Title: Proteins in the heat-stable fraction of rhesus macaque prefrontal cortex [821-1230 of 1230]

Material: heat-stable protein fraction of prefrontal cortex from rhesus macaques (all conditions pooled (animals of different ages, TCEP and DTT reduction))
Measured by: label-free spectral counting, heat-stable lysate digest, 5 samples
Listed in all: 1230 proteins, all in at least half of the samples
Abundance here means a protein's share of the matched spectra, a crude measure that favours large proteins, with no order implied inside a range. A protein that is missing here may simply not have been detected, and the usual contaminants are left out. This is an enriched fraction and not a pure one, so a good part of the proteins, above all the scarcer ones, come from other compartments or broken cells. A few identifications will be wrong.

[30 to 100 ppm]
gene	accession	name
A0A1D5QT13	A0A1D5QT13	Guanine nucleotide-binding protein subunit gamma
A0A5F7ZIP2	A0A5F7ZIP2	cGMP-dependent protein kinase interacting domain-containing protein
A0A5F8AEU6	A0A5F8AEU6	ASNSD1 upstream open reading frame
AATK	A0A5F8AIF6	non-specific serine/threonine protein kinase
ACTN1	A0A1D5QE04	Actinin alpha 1
ADGRA1	A0A5F8AGH8	Adhesion G protein-coupled receptor A1
AHCYL2	F6TAH9	Adenosylhomocysteinase like 2
AIF1L	A0A5F8AJ19	Allograft inflammatory factor 1 like
AKT1S1	A0A5F8AIB7	AKT1 substrate 1
AMPD2	H9FSZ2	AMP deaminase
ANXA6	I0FJP0	Annexin
APBA1	H9FTT1	Amyloid beta A4 protein-binding family A member 1
ARHGAP21	A0A1D5RL14	Rho GTPase-activating protein 21
ARHGAP32	A0A5F8AFZ7	Rho GTPase-activating protein 32
ATG3	H9FYG6	Ubiquitin-like-conjugating enzyme ATG3
ATP5O	A0A5K1VEX2	ATP synthase peripheral stalk subunit OSCP, mitochondrial
ATXN2	A0A1D5QAR8	Ataxin 2
BAIAP2L2	F7HN25	BAR/IMD domain-containing adapter protein 2-like 2
BANF1	F6T830	Barrier-to-autointegration factor
BCAR1	A0A5F7ZPW7	Breast cancer anti-estrogen resistance protein 1
BCL7B	A0A5F8APY6	BAF chromatin remodeling complex subunit BCL7B
BCR	F6Y8F5	BCR activator of RhoGEF and GTPase
BID	F6WQU1	BH3-interacting domain death agonist
BLOC1S2	A0A5F7ZZK6	Biosis of lysosomal organelles complex 1 subunit 2
BOD1	F6TDI5	Biorientation of chromosomes in cell division 1
BOLA2B	F7EE67	BolA-like protein 2
C16H17orf49	F7EYY4	BPTF-associated chromatin complex component 1
C2CD2L	F6TXG0	C2 domain-containing protein 2-like
CADM4	A0A5F7ZPP3	Cell adhesion molecule 4
CAMK4	H9ER84	Calcium/calmodulin-dependent protein kinase type IV
CAMSAP2	F6VME1	Calmodulin regulated spectrin associated protein family member 2
CC2D1A	F6YXZ2	Coiled-coil and C2 domain-containing protein 1A
CCDC32	A0A1D5QJD9	Coiled-coil domain containing 32
CCDC43	F6TL42	Coiled-coil domain-containing protein 43
CCDC50	F6SPZ0	Coiled-coil domain containing 50
CCSAP	F6SB46	Centriole, cilia and spindle associated protein
CELSR2	F6SGH4	Cadherin EGF LAG seven-pass G-type receptor 2
CFL2	G7MXF7	Cofilin-2
CGREF1	F7GPR1	Cell growth regulator with EF hand domain protein 1
CHCHD6	A0A1D5RJH8	Coiled-coil-helix-coiled-coil-helix domain containing 6
CHMP1B	H9EQ92	Charged multivesicular body protein 1b
CIAPIN1	G7NPU5	Anamorsin
CLASP2	A0A1D5RH56	CLIP-associating protein 1
CLSTN1	F7HLC1	Beta-catenin-interacting protein 1
COPRS	H9EXV5	Cooperator of PRMT5
COX17	H9ER13	Cytochrome c oxidase copper chaperone
COX2	A0A7I6PAV1	Cytochrome c oxidase subunit 2
CPNE6	A0A1D5QDU4	Copine-6
CSPG5	F7BKT3	Chondroitin sulfate proteoglycan 5
CTNND1	F6QHE6	Catenin delta 1
CTSL1	H9EX37	Cathepsin L1 preproprotein
CUL5	A0A1D5QC69	Acetyl-CoA acetyltransferase, mitochondrial
CXADR	H9FQG2	Coxsackievirus and adenovirus receptor isoform 1
DAZAP1	A0A5F7ZWH8	DAZ associated protein 1
DECR1	A0A5F8A8A6	2,4-dienoyl-CoA reductase [(3E)-enoyl-CoA-producing], mitochondrial
DEK	H9ESD0	Protein DEK
DERPC	F7GLN6	DERPC proline and glycine rich nuclear protein
DIP2C	H9FRJ5	Disco-interacting protein 2 homolog C
DLGAP3	F7ATM3	DLG associated protein 3
DLGAP4	F7GF78	Disks large-associated protein 4 isoform a
DST	A0A5F7ZHY2	Dystonin
DUT	H9YX66	Deoxyuridine 5'-triphosphate nucleotidohydrolase
DYNC1I2	F7F6T8	Dynein cytoplasmic 1 intermediate chain 2
DYNC1LI1	H9FVA0	Dynein light intermediate chain
ECHS1	A0A1D5QJ11	Enoyl-CoA hydratase, mitochondrial
EGK_00337	G7MHE5	Heterochromatin protein 1-binding protein 3
EGK_00481	G7MI17	Pumilio homolog 1
EGK_00611	G7MGA3	Palmitoyl-protein thioesterase 1
EGK_00733	G7MGX9	Uncharacterized protein
EGK_00924	G7MHT6	Uncharacterized protein
EGK_01001	A0A8J8XH44	Palmdelphin
EGK_01212	A0A8J8XFK4	Histone H2A
EGK_01519	G7ME83	Rhodanese domain-containing protein
EGK_02083	G7MFL7	Fumarate hydratase, mitochondrial
EGK_02771	G7N376	BMERB domain-containing protein
EGK_02917	G7N3J3	IF rod domain-containing protein
EGK_03069	G7N3X3	Trinucleotide repeat containing adaptor 6B
EGK_03719	G7N756	Calcium-binding and coiled-coil domain-containing protein 1
EGK_04042	G7N7X7	Calcium-transporting ATPase
EGK_04823	G7N8Z8	Receptor-type tyrosine-protein phosphatase-like N
EGK_05380	G7NA67	Aftiphilin clathrin-binding box domain-containing protein
EGK_05397	G7NA80	NADH dehydrogenase [ubiquinone] 1 beta subcomplex subunit 3
EGK_08031	G7NHW3	calcium/calmodulin-dependent protein kinase
EGK_09377	G7NJF7	LIM domain 7
EGK_09912	G7NLV0	PIPK domain-containing protein
EGK_09961	A0A8J8XLJ0	Scaffold attachment factor B2
EGK_10759	G7NMY2	Vasodilator-stimulated phosphoprotein
EGK_11354	G7MKJ5	Protein MIX23
EGK_12004	A0A8J8XVC1	TSC22 domain family member 2
EGK_12156	G7MJZ0	Ubiquitin-ribosomal protein eL40 fusion protein
EGK_12465	G7NPK3	Periplakin
EGK_12475	G7NPL0	NADH dehydrogenase [ubiquinone] 1 beta subcomplex subunit 8, mitochondrial
EGK_12534	G7NPQ5	Nuclear distribution protein nudE-like protein 1
EGK_12635	G7NQG4	Rab GTPase-binding effector protein 2
EGK_12844	G7NPW5	Protein NDRG4
EGK_13101	G7NPH6	E3 ligase CCCH-type zinc finger domain-containing protein
EGK_13911	G7MLT8	Protachykinin-1
EGK_13974	G7MLZ4	Pyruvate kinase
EGK_14276	G7MN60	Protein FAM131B
EGK_14499	G7MQS9	Adenylyl cyclase-associated protein
EGK_14795	G7MRR1	Mitochondrial nucleoid factor 1
EGK_15539	G7MSH3	Actin-binding LIM protein 2
EGK_15792	A0A8J8XGV7	C-X-C motif chemokine
EGK_15914	A0A8J8XDQ7	Protein preY, mitochondrial
EGK_15991	G7MTK6	tRNA-binding domain-containing protein
EGK_16888	G7MUF2	Heterogeneous nuclear ribonucleoprotein A0
EGK_16989	A0A8J8XZM9	Amidohydrolase-related domain-containing protein
EGK_17574	G7MXS7	HECT-type E3 ubiquitin transferase
EGK_18167	G7MXQ2	Ribosome quality control complex subunit NEMF
EGK_18856	G7MZ46	BAG family molecular chaperone regulator 4
EGK_19281	G7N047	130 kDa phosphatidylinositol 4,5-biphosphate-dependent ARF1 GTPase-activating protein
EGK_19519	G7N1Q8	Peptide-methionine (R)-S-oxide reductase
EGK_19535	G7N1S0	Abl interactor 1
EGK_20131	G7N1A4	Transforming acidic coiled-coil-containing protein C-terminal domain-containing protein
EGK_20464	G7NR71	RNA-binding protein 3
EGK_20560	F7EAP2	Negative regulator of P-body association
EGK_20872	G7NT92	Septin
EGK_21258	G8F1G8	Vesicle trafficking 1
EHD3	F7E806	EH domain containing 3
EIF3B	F6RP85	Eukaryotic translation initiation factor 3 subunit B
EIF3J	I2CW27	Eukaryotic translation initiation factor 3 subunit J
EIF4G1	F7GJF3	Eukaryotic translation initiation factor 4 gamma 1
EPDR1	A0A5F7ZI25	Mammalian ependymin-related protein 1
EPN2	F7H3R9	Epsin 2
EZR	F6QSQ3	Ezrin
FAM107A	A0A5F8ACX8	Actin-associated protein FAM107A
FAM122A	F7F9H1	Protein FAM122A
FAM169A	I0FQQ2	Family with sequence similarity 169 member A
FAM171A1	A0A5F8A3C2	Family with sequence similarity 171 member A1
FGF1	F7E243	Multifunctional fusion protein
FHL1	A0A1D5QTS1	Four and a half LIM domains protein 1
FHL3	A0A1D5QLX7	Four and a half LIM domains protein 3
FOXO3	F6UMX8	Forkhead box O3
FUBP3	A0A5F7ZPT1	Far upstream element binding protein 3
G3BP1	F7GTP0	Ras GTPase-activating protein-binding protein 1
G7N3Z5	G7N3Z5	X-ray repair cross-complementing protein 6
GAA	H9EXA2	Lysosomal alpha-glucosidase
GLOD4	F6VS00	Glyoxalase domain-containing protein 4
GNG7	F7BB02	Guanine nucleotide-binding protein subunit gamma
GPALPP1	A0A5K1UKK2	GPALPP motifs-containing protein 1
GSN	F7HP21	Gelsolin
GYG1	A0A1D5RA91	glycogenin glucosyltransferase
HCLS1	F7FS66	Hematopoietic lineage cell-specific protein
HEPACAM	A0A5F8A312	Hepatic and glial cell adhesion molecule
HEXIM1	F7BGX2	HEXIM P-TEFb complex subunit 1
HMGB3	F6TE46	High mobility group protein B3
HSP90B1	H9FZ62	Endoplasmin
HSPA12A	A0A1D5QGM9	Heat shock 70 kDa protein 12A
HSPG2	A0A5F8A9Z8	Basement membrane-specific heparan sulfate proteoglycan core protein
HYOU1	I2CUF6	Hypoxia up-regulated protein 1
IGSF8	A0A5F8ACW7	Immunoglobulin superfamily member 8
ILF3	F7FLC1	Interleukin enhancer binding factor 3
ITSN1	A0A1D5Q3A8	Intersectin-1
JCHAIN	A0A5F7ZI29	Joining chain of multimeric IgA and IgM
JUND	A0A1D5R6J9	Transcription factor JunD
KHDRBS1	H9EMX6	KH domain-containing, RNA-binding, signal transduction-associated protein 1
KIAA0513	I2CUH7	KIAA0513
KIAA1217	F7HMM9	KIAA1217
KIAA1671	A0A1D5RCE7	KIAA1671
LDHA	F6R1N2	L-lactate dehydrogenase
LEMD3	F7CQM6	Inner nuclear membrane protein Man1
LMNB1	I2CV36	Lamin-B1
LMTK2	H9FRF0	Serine/threonine-protein kinase LMTK2
LOC706710	G7NGN4	Large ribosomal subunit protein mL62
LOC711104	A0A1D5QBA3	Luc7-like protein
LRRC47	F7GCY4	Leucine rich repeat containing 47
LSM14A	A0A1D5R7S2	LSM14A mRNA processing body assembly factor
LSM14B	A0A5F8AHK4	LSM family member 14B
LSM3	A0A8J8XSW2	U6 snRNA-associated Sm-like protein LSm3
LSM4	A0A5F8APU1	U6 snRNA-associated Sm-like protein LSm4
LYSMD2	F7HMQ3	LysM domain containing 2
MAP1S	A0A1D5Q6Y9	Microtubule associated protein 1S
MAP2K4	A0A1D5QAU9	Dual specificity mitogen-activated protein kinase kinase 4
MAPRE3	F7B5Z1	Microtubule-associated protein RP/EB family member 3
MCAM	A0A1D5Q716	Cell surface glycoprotein MUC18
MFF	F6ZK35	Mitochondrial fission factor
MLF2	A0A1D5RFS9	Myeloid leukemia factor 2
MMRN2	F7H4X6	Multimerin-2
MOG	F7CI19	Myelin-oligodendrocyte glycoprotein
MRTFA	A0A1D5RFM7	Myocardin related transcription factor A
NAP1L1	H9EUH2	Nucleosome assembly protein 1-like 1
NAV1	A0A1D5QAQ3	Neuron navigator 1
NCAM2	A0A5F7ZYZ2	Neural cell adhesion molecule 2
NCOA7	F6ZLP1	Nuclear receptor coactivator 7
NDUFAF2	G7MTT6	Mimitin, mitochondrial
NDUFB10	H9FUT7	NADH dehydrogenase [ubiquinone] 1 beta subcomplex subunit 10
NDUFC2	A0A1D5RHW4	NADH:ubiquinone oxidoreductase subunit C2
NECAP1	F7DZS2	Adaptin ear-binding coat-associated protein 1
NFU1	G7NA86	NFU1 iron-sulfur cluster scaffold homolog, mitochondrial
NMT1	A0A1D5QTZ0	Glycylpeptide N-tetradecanoyltransferase
NOVA2	F6ZD34	NOVA alternative splicing regulator 2
NRBF2	I0FFP4	Nuclear receptor-binding factor 2
NSF	A0A1D5R978	Vesicle-fusing ATPase
NTPCR	H9ZEC8	Cancer-related nucleoside-triphosphatase
NTRK2	F7DGW1	Tyrosine-protein kinase receptor
NUMB	A0A1D5Q621	Protein numb homolog
NUP214	A0A5F8AM84	Nuclear pore complex protein Nup214
NUP62	F6ZN69	Nuclear pore glycoprotein p62
NUP98	A0A1D5RBK5	Nuclear pore complex protein Nup98-Nup96
PAG1	G7MZM4	Phosphoprotein associated with glycosphingolipid-enriched microdomains 1
PALM2-AKAP2	H9FUN9	PALM2-AKAP2 protein isoform 1
PCDH7	I2CUP1	Protocadherin 7
PDLIM2	F7A2X3	PDZ and LIM domain protein 2
PDLIM3	A0A1D5RF04	PDZ and LIM domain protein 3
PDLIM5	F6YVJ0	PDZ and LIM domain 5
PDYN	F6R267	Proenkephalin-B
PDZD11	F6SLM8	PDZ domain-containing protein 11
PEX5L	F7EMK9	PEX5-related protein
PHACTR2	F7GEF0	Phosphatase and actin regulator
PHACTR3	F7GM42	Phosphatase and actin regulator
PHAX	I2CY66	Phosphorylated adapter RNA export protein
PLEKHA6	A0A5F7ZHU8	Pleckstrin homology domain containing A6
PNMAL2	H9FXL6	PNMA-like protein 2
PPFIA2	F6T6Z8	Liprin-alpha-2 isoform a
PPP1R7	A0A1D5RB27	Protein phosphatase 1 regulatory subunit 7
PPP2R1A	F6RRV0	Protein phosphatase 2 scaffold subunit Aalpha
PPP6R2	F7EEC3	Protein phosphatase 6 regulatory subunit 2
PRAG1	F7HNW3	Inactive tyrosine-protein kinase PRAG1
PRDX3	A0A1D5Q4H6	Thioredoxin-dependent peroxide reductase, mitochondrial
PRDX6	F7F6H0	Peroxiredoxin-6
PRKAR2A	F7HAK5	cAMP-dependent protein kinase type II-alpha regulatory subunit
PRKCB	H9ZB65	Protein kinase C
PRNP	P67997	Major prion protein
PRRT3	F7HJU3	Proline-rich transmembrane protein 3
PRUNE2	A0A1D5QMC1	Protein prune homolog 2
PSD2	A0A5F7Z8H2	Pleckstrin and Sec7 domain containing 2
PSMB6	F7HR46	Proteasome subunit beta
PURB	I2CY42	Purine rich element binding protein B
PYCR3	A0A5F7ZB79	Elongation factor 1-delta
RAB43	F6PPC1	Pre-mRNA-splicing factor ISY1 homolog
RAP1GAP	A0A5F7ZVV4	RAP1 GTPase activating protein
RAPGEF2	A0A1D5Q7Y4	Rap guanine nucleotide exchange factor 2
REEP2	A0A5F8ANZ4	Receptor expression-enhancing protein
REPS2	F7CLI2	RALBP1 associated Eps domain containing 2
RETREG2	A0A5F7YR70	Reticulophagy regulator family member 2
RPL13	H9EVR0	60S ribosomal protein L13
RPL22	F7H615	Large ribosomal subunit protein eL22
RPL5	F7C4N5	Large ribosomal subunit protein uL18
RSRC2	A0A1D5Q5X0	Arginine/serine-rich coiled-coil protein 2
S100A11	F7GN53	Protein S100
SAP30BP	A0A5F8A8W5	SAP30 binding protein
SATB2	H9EQF6	DNA-binding protein SATB
SCAMP1	G7MUU1	Secretory carrier-associated membrane protein
SDC4	I0FGX1	Syndecan
SDCBP	A0A1D5RHP0	Syndecan binding protein
SDHA	A0A1D5R004	Succinate dehydrogenase [ubiquinone] flavoprotein subunit, mitochondrial
SELENOH	F7HSQ4	Selenoprotein H
SEPTIN5	A0A5F7Z7S7	Septin 5
SEPTIN8	F6RQ28	Septin
SEZ6L	I2CTZ2	Seizure 6-like protein
SH3GL3	A0A5F7ZHJ2	SH3 domain containing GRB2 like 3, endophilin A3
SIRPA	A0A5F7ZDV7	Signal regulatory protein alpha
SIRT2	H9FRI7	NAD-dependent protein deacetylase
SLC12A5	F6W4H9	Solute carrier family 12 member 5
SLC29A1	A0A5F8AEU4	Heat shock protein 90 alpha family class B member 1
SLC32A1	F7E8A5	Vesicular inhibitory amino acid transporter
SLTM	H9FZX0	SAFB-like transcription modulator
SMAP2	G7MGA8	Small ArfGAP2
SMNDC1	F7CVM3	Survival of motor neuron-related-splicing factor 30
SNX18	F7BS38	Sorting nexin 18
SRP14	A0A5F8AM26	Signal recognition particle 14 kDa protein
STK32C	A0A5F8AT80	Serine/threonine-protein kinase 32C
SV2B	F6VJM4	Synaptic vesicle glycoprotein 2B
SYN3	F7HFD1	Synapsin III
TAB3	G7NSS2	TGF-beta activated kinase 1 (MAP3K7) binding protein 3
TAGLN	I0FUK7	Transgelin
TKT	I0FJ64	Transketolase
TOLLIP	F7DRR2	Toll-interacting protein
TOR1A	A0A5F8AA46	Chromosome 15 C9orf78 homolog
TPD52L2	A0A1D5QXB8	TPD52 like 2
TRIM28	I2CWA1	Transcription intermediary factor 1-beta
TSPYL1	I0FRL9	Testis-specific Y-encoded-like protein 1
TTBK1	F6T5I5	non-specific serine/threonine protein kinase
TXLNA	G7MI83	Alpha-taxilin
USO1	F6UHQ9	General vesicular transport factor p115
VPS37C	A0A5F8AHD5	VPS37C subunit of ESCRT-I
WASF3	F7DDG6	Wiskott-Aldrich syndrome protein family member
WBP2	F7HF12	WW domain binding protein 2
WFS1	G7MSI7	Wolframin
YTHDF2	A0A1D5QP65	YTH domain-containing family protein
ZFR	A0A5F7ZMM0	Zinc finger RNA-binding protein
ZMAT2	A0A5F8AFM6	Zinc finger matrin-type protein 2
ZNF207	A0A1D5R7A6	Zinc finger protein 207

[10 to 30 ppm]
gene	accession	name
ADGRB1	F7GRY4	Adhesion G protein-coupled receptor B1
ADGRG1	Q50DM8	Adhesion G-protein coupled receptor G1
AGK	F7HIA2	Acylglycerol kinase, mitochondrial
AKAP12	F7FKM0	A-kinase anchoring protein 12
ANLN	F6XGI6	Anillin
ARID1A	F7DX53	AT-rich interaction domain 1A
ASTN1	A0A5K1VFY0	Astrotactin 1
ATF2	G7N8C8	Cyclic AMP-dependent transcription factor ATF-2
BAG2	F7DMF0	BAG family molecular chaperone regulator 2
BBLN	G7NFT1	Bublin coiled coil protein
BCAS3	A0A1D5QBR4	BCAS3 microtubule associated cell migration factor
BRD4	F7FHI3	Bromodomain containing 4
CCDC177	A0A5F7ZEN0	Coiled-coil domain containing 177
CD200	A0A5F7ZAH5	OX-2 membrane glycoprotein
CD47	A0A5F7ZDX4	Leukocyte surface antigen CD47
CHTOP	F6VBS9	Chromatin target of PRMT1
CISD3	I2CY81	CDGSH iron-sulfur domain-containing protein 3, mitochondrial
CNN2	F6Q743	Calponin
CNOT3	A0A1D5R6S1	CCR4-NOT transcription complex subunit 3
COBL	A0A1D5QW54	Cordon-bleu WH2 repeat protein
COL5A2	I0FP92	Collagen alpha-2(V) chain preproprotein
CORO1A	G7NQK0	Coronin
CRYM	F7DC75	Ketimine reductase mu-crystallin
CTTNBP2	A0A1D5RIS6	Cortactin-binding protein 2
DDA1	H9ENZ7	DET1- and DDB1-associated protein 1
DDX3X	H9YVT4	RNA helicase
DRAP1	H9EUJ6	Dr1-associated corepressor
EGK_01653	G7MEJ9	Usherin
EGK_01892	G7MF61	Torsin-1A-interacting protein 1
EGK_03468	G7N6K1	Protein Jaw1
EGK_03798	A0A8J8YBS5	Citrate synthase
EGK_04277	G7N602	Protein CUSTOS
EGK_04412	G7N819	Kinesin motor domain-containing protein
EGK_05367	G7NA55	T-complex protein 1 subunit delta
EGK_06063	G7NCI9	Bcl2 antagonist of cell death
EGK_06115	G7NCU2	Neuroblast differentiation-associated protein AHNAK
EGK_07543	G7NFB1	Golgi-associated plant pathogenesis-related protein 1
EGK_08192	G7NIR5	Growth arrest-specific protein 7
EGK_08215	G7NIT6	Rho GTPase-activating protein 44
EGK_08966	G7NGN5	ATP synthase peripheral stalk subunit d, mitochondrial
EGK_09193	G7NJU2	Translation initiation factor IF-3, mitochondrial
EGK_09736	G7NKT6	Uncharacterized protein
EGK_10792	G7NN08	PNMA-like protein 1
EGK_11315	A0A8J8XW83	Immunoglobulin superfamily member 11
EGK_11794	G7MJ14	Serine/threonine-protein kinase OSR1
EGK_17232	G7MUJ2	Sequestosome-1
EGK_17776	G7MYP6	Protein FAM103A1
EGK_20041	G7N128	non-specific serine/threonine protein kinase
ERICH3	F7GVW6	Crystallin zeta
FAM120A	H9FRU7	Constitutive coactivator of PPAR-gamma-like protein 1
FAM171A2	A0A1D5QCN3	Family with sequence similarity 171 member A2
FGB	F6UZ87	Fibrinogen beta chain
FMN2	A0A5F7ZP55	Formin-2
GAB1	F7HS52	GRB2 associated binding protein 1
GIGYF2	H9FSR3	GRB10 interacting GYF protein 2
GKAP1	F7AST5	G kinase anchoring protein 1
GRM5	F6SR09	Metabotropic glutamate receptor 5
HCN2	F7EIQ2	Hyperpolarization activated cyclic nucleotide gated potassium and sodium channel 2
HEBP2	F7H872	Heme-binding protein 2
HIRIP3	F6UD07	HIRA interacting protein 3
HSCB	F6VJ72	Iron-sulfur cluster co-chaperone protein HscB
HYCC2	A0A5F8AFC2	Hyccin PI4KA lipid kinase complex subunit 2
IFITM10	A0A5F7ZK31	Cathepsin D
IGHA	A0AA48P8J6	IGHA*22
INIP	G7NEH5	SOSS complex subunit C
IRF2BP2	H9Z8K7	Interferon regulatory factor 2 binding protein 2
IWS1	A0A5K1VQ97	Protein IWS1 homolog
KIAA1549	F7HS00	KIAA1549
MAGI2	A0A1D5QV36	Membrane-associated guanylate kinase, WW and PDZ domain-containing protein 2
MAVS	H9FXM3	Mitochondrial antiviral-signaling protein
METAP2	G7N7Z8	Methionine aminopeptidase 2
MRPS31	A0A5F7ZWU0	Small ribosomal subunit protein mS31
MUSTN1	F7HL59	Musculoskeletal embryonic nuclear protein 1
MYCBP	F7GS32	MYC binding protein
MYEOV2	F6U7P8	COP9 signalosome complex subunit 9
NASP	F7GR05	Nuclear autoantigenic sperm protein
NDUFS8	F7EFK7	NADH dehydrogenase [ubiquinone] iron-sulfur protein 8, mitochondrial
NHSL3	A0A5F7ZT85	NHS like 3
NPDC1	F7DPX1	Neural proliferation, differentiation and control 1
NPEPPS	H9ZFL2	Aminopeptidase
NUMBL	F6Z2Y7	NUMB like endocytic adaptor protein
OCIAD1	F6U3Z7	OCIA domain-containing protein 1
OSBPL2	A0A1D5Q562	Oxysterol-binding protein
PALM3	F7FV52	Paralemmin 3
PAM	I0FS58	Peptidyl-glycine alpha-amidating monooxygenase isoform a preproprotein
PARL	F7GFW7	Presenilin-associated rhomboid-like protein, mitochondrial
PHLDB1	A0A1D5Q863	Pleckstrin homology-like domain family B member 1
PKP4	H9G110	Plakophilin-4 isoform a
POLR2I	I0FFS3	DNA-directed RNA polymerase subunit
PPIE	F6X005	Peptidyl-prolyl cis-trans isomerase E
PPP6R3	F7GJX9	Protein phosphatase 6 regulatory subunit 3
PSMA1	A0A5F8A2M6	Proteasome subunit alpha type-1
PSRC1	F6SGE1	Proline and serine rich coiled-coil 1
QDPR	F7DW08	Dihydropteridine reductase
RAPH1	A0A1D5RG51	Ras association (RalGDS/AF-6) and pleckstrin homology domains 1
RAVER1	F6TP95	Ribonucleoprotein PTB-binding 1
RDBP	G7MRL5	Negative elongation factor E
RGS10	A0A5F7ZTS4	Regulator of G protein signaling 10
RIMS1	F6R888	Regulating synaptic membrane exocytosis 1
RNASE1	Q8SPN5	Ribonuclease pancreatic
RNF113A	F6V216	RING finger protein 113A
S100A6	F7DI51	Protein S100
SCAMP3	F6TUP0	Secretory carrier-associated membrane protein
SEC31A	A0A5F7ZBY9	Protein transport protein Sec31A
SELENOM	F6RUD7	Selenoprotein M
SHF	A0A5F8ATP9	Src homology 2 domain containing F
SLC30A1	A0A5K1VRF7	Solute carrier family 30 member 1
SLC39A6	A0A5F7ZI60	Zinc transporter ZIP6
SNAPIN	F7HGD6	SNARE-associated protein Snapin
SNTA1	I2CXI7	Alpha-1-syntrophin
SPRED1	G7MWL8	Sprouty-related, EVH1 domain-containing protein 1
SRGAP2	G7MER6	SLIT-ROBO Rho GTPase-activating protein 2
SRRM1	F7FWH8	Serine/arginine repetitive matrix protein 1
SRXN1	F7H9B2	Sulfiredoxin
STUB1	A0A1D5Q511	E3 ubiquitin-protein ligase CHIP
TAX1BP3	F7E3I9	Tax1-binding protein 3
TCEAL2	F6ZWZ0	Transcription elongation factor A like 2
TGOLN2	A0A1D5QHS8	Trans-golgi network protein 2
TJP2	A0A1D5QPT5	Tight junction protein 2
TOMM22	F6YG80	Mitochondrial import receptor subunit TOM22 homolog
TOX4	F6VDD0	TOX high mobility group box family member 4
TTN	F7FBM0	Titin
UBE2O	F7D5M6	(E3-independent) E2 ubiquitin-conjugating enzyme
VAT1L	H9EUN0	Synaptic vesicle membrane protein VAT-1 homolog-like
VCPIP1	F7BT18	Deubiquitinating protein VCPIP1
YLPM1	G7MYT7	YLP motif-containing protein 1
ZDHHC5	G7ND99	Palmitoyltransferase